Positive-mode polar metabolites and acylcarnitines in untreated human BT-474 breast cancer cells

Vehicle-treated BT-474 breast cancer cells were extracted with cold 80% methanol after 24 h in culture and analysed by targeted HILIC LC-MS in positive ion mode. This mode captures amino acids, nucleotides, vitamins and a series of acylcarnitines (CAR), which are fatty acyl groups esterified to carnitine for transport into mitochondria.

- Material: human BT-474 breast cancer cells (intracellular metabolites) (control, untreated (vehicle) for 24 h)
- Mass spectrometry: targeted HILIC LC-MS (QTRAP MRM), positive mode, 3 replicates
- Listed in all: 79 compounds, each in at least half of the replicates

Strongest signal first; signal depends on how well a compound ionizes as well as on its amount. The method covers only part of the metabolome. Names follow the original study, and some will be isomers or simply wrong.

1. Pyroglutamic acid
2. CAR 2:0
3. CAR 4:0
4. Glutathione
5. CAR 5:0
6. ATP
7. Alanine
8. Methionine
9. CAR 3:0
10. trans-4-Hydroxyproline
11. NAD+
12. Isoleucine
13. Glutamine
14. Carnitine
15. ADP
16. Leucine
17. Thiamine
18. Tyrosine
19. Tryptophan
20. Serine
21. Glycine
22. Choline
23. Pantothenic acid
24. CAR 16:0
25. Valine
26. Asparagine
27. Ornithine
28. Proline
29. AMP
30. Nicotinamide
31. Pyridoxine
32. CAR 14:0
33. Threonine
34. Lysine
35. CAR 18:1
36. GABA
37. Urea
38. CAR 16:1
39. CAR 6:0
40. Acetyl-CoA
41. CAR 14:1
42. CAR 18:0
43. Biotin
44. Cytidine
45. Histidine
46. CAR 12:0
47. CAR 7:0
48. CAR 8:0
49. CAR 10:0
50. NADH
51. CAR 17:0
52. Sarcosine
53. CAR 12:1
54. CAR 15:0
55. Dimethylglycine
56. Citrulline
57. Inosine
58. CAR 20:1
59. Guanosine
60. Guanine
61. CAR 22:1
62. N-Acetylmethionine
63. CAR 13:0
64. Folic acid
65. CAR 17:1
66. Citraconic acid
67. Adenine
68. Acetylcholine
69. Picolinic acid
70. Malonyl-CoA
71. Myristoyl-CoA
72. CAR 11:0
73. beta-Alanine
74. Kynurenic acid
75. CAR 1:0
76. Formyl-CoA
77. Adenosylcobalamin
78. Octanoyl-CoA
79. Methylcobalamin

Short-chain acylcarnitines (CAR 2:0, CAR 3:0, CAR 4:0 and CAR 5:0) rank high alongside glutathione, ATP and pyroglutamic acid. Several acyl-CoAs and cobalamins have no reported value. Short-chain acylcarnitines of the same chain length can be isomers, so CAR 4:0 and CAR 5:0 may include branched-chain forms derived from amino acid breakdown.